**Cnksr3, Connector enhancer of kinase suppressor of ras 3 in Mus musculus**

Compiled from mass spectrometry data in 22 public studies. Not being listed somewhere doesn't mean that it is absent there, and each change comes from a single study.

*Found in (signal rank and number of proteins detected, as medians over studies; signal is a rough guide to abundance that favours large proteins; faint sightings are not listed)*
pelvis [#410 of 6100 (1 study)]
forearm bone [#430 of 6400 (1 study)]
femur [#700 of 6200 (1 study)]
cerebral microvessels [#750 of 2300 (1 study)]
kidney glomerulus [#2500 of 8800 (1 study)]
lung fibroblasts [#2900 of 7100 (1 study)]
liver endothelial cells [#2400 of 4100 (1 study)]
anterior presomitic mesoderm [#3800 of 7800 (1 study)]
splenic red pulp macrophages [#3600 of 6400 (1 study)]
podocytes [#3900 of 7400 (1 study)]
cultured microglia [#4000 of 7000 (1 study)]
liver sinusoidal endothelial cells [#3900 of 6500 (1 study)]
kidney [#4800 of 9200 (2 studies, 4000 to 5500)]
colon epithelial cells [#4400 of 7700 (1 study)]
glomeruli [#5700 of 9700 (1 study)]
brain endothelial cells [#4900 of 7200 (1 study)]
liver [#6000 of 11000 (1 study)]
glomerulus [#5100 of 7400 (2 studies, 4400 to 5700)]
thoracic aorta [#5500 of 7900 (1 study)]

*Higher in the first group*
quiescent primary lung fibroblasts from mice, grown to confluence in culture | 450 mOsm/l medium vs 350 mOsm/l control, both at 37 °C | 1.6-fold (n=2)

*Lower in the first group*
EpCAM+ colonic epithelial cells sorted from distal colon of C57BL/6 mice | wild-type C. rodentium-attached cells (6 dpi) vs uninfected | 1.9-fold (n=3)
EpCAM+ colonic epithelial cells sorted from distal colon of C57BL/6 mice | CRM12 C. rodentium-attached cells (6 dpi) vs uninfected | 1.6-fold (n=3)
intestinal epithelial cells isolated from the colon of mice | wild-type Citrobacter rodentium infection vs uninfected | 1.4-fold (n=2)

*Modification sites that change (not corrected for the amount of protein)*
S383 phosphorylation (Q8BMA3): mouse 3T3-L1 adipocytes differentiated in culture | chronic insulin vs untreated, both insulin-stimulated | 1.8-fold lower (n=4)
S383 phosphorylation (Q8BMA3): mouse Ba/F3 pro-B cells expressing JAK2 | JAK2 V617F vs wild-type JAK2, both untreated | 2-fold higher (n=4)
S383 phosphorylation (Q8BMA3): ULK1/ULK2 double knockout mouse embryonic fibroblasts | HBSS starvation (1 h) vs fed DMEM, in ULK1-re-expressing cells | 1.5-fold lower (n=5)
S383 phosphorylation (Q8BMA3): mouse embryonic stem cells (E14TG2a) differentiated towards epiblast-like cells | 72 h of epiblast-like cell induction vs untreated | 2-fold higher (n=4)
S383 phosphorylation (Q8BMA3): quiescent primary lung fibroblasts from mice, grown to confluence in culture | 450 mOsm/l medium vs 350 mOsm/l control, both at 37 °C | 1.6-fold higher (n=2)
S433 phosphorylation (Q8BMA3): ULK1/ULK2 double knockout mouse embryonic fibroblasts | HBSS starvation (1 h) vs fed DMEM, in ULK1-re-expressing cells | 1.8-fold lower (n=5)